Cdc123 – Translation initiation factor eIF2 assembly protein in Rattus norvegicus [Q62834]

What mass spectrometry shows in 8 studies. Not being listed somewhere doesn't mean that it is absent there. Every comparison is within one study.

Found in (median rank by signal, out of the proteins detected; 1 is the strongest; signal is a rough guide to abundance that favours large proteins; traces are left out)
  bone marrow mesenchymal stromal cells; no. 1500 of 7300 (1 study)
  cardiomyocytes; no. 2000 of 5500 (1 study)
  heart primordium; no. 2400 of 7200 (1 study)
  primitive heart tube; no. 2600 of 7100 (1 study)
  liver; no. 2400 of 4100 (2 studies, 1800 to 3100)
  NR8383 cells; no. 3500 of 6000 (1 study)
  INS-1E cells; no. 5400 of 10000 (1 study)

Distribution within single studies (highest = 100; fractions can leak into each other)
  fractions of INS-1E cells: cytoplasm 100, whole 42, membranes 7, nucleus 6

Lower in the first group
  angiotumoroids of primary rat breast tumor cells co-cultured with adipose-derived microvascular fragments in low-attachment culture vs spheroids of primary rat breast tumor cells grown in low-attachment culture | angiotumoroid (tumor cells plus microvascular fragments) vs tumor cell spheroid | 1.8-fold (n=4)

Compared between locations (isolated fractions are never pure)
  Rattus norvegicus INS-1E cells | membrane fraction vs total lysate | 7.4-fold lower (n=3)